Title: Chlorocebus sabaeus EMAP like 3 (EML3)

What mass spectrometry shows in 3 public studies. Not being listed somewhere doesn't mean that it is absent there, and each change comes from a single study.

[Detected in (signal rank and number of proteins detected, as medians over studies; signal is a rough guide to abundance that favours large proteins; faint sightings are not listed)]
Vero E6 cells (Chlorocebus sabaeus with Severe acute respiratory syndrome coronavirus 2)	no. 2200 of 4400 (1 study)
Vero E6 cells	no. 2500 of 4000 (1 study)
COS-7 cells	no. 3800 of 7900 (1 study)